## SAPK6 Serine/threonine-protein kinase SAPK6 in Oryza sativa [Q6ZI44]

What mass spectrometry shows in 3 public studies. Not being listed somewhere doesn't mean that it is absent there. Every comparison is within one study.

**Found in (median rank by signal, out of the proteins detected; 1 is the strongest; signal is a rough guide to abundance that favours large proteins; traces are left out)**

  leaf [no. 1300 of 4500 (2 studies, 950 to 1600)]
  leaf (Oryza sativa with Magnaporthe oryzae) [no. 1100 of 2300 (1 study)]
  seedling [no. 2300 of 4200 (1 study)]